== BT_1487 Quinonprotein alcohol dehydrogenase-like protein, Bacteroides thetaiotaomicron ==

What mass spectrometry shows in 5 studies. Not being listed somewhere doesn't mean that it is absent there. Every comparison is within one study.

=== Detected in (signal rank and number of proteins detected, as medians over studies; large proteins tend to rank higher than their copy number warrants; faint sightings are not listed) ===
* cultured cells (Bacteroides thetaiotaomicron with Agathobacter rectalis) — #340 of 2000 (1 study)
* cultured cells — #440 of 2000 (3 studies, 380 to 700)

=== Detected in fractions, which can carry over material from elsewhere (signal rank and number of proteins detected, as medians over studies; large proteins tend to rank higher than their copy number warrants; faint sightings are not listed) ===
* cultured cells, outer membrane vesicles — #31 of 760 (1 study)
* cultured cells, membranes — #81 of 3200 (1 study)

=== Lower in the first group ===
* Bacteroides thetaiotaomicron VPI-5482 cultures in minimal medium; egg-white protein vs glucose as sole carbon source: 3.4× (n=3)
* Bacteroides thetaiotaomicron VPI-5482 cultures in minimal medium; mucin vs glucose as sole carbon source: 7.5× (n=3)
* Bacteroides thetaiotaomicron VPI-5482 cultures in minimal medium; soy protein vs glucose as sole carbon source: 4.7× (n=3)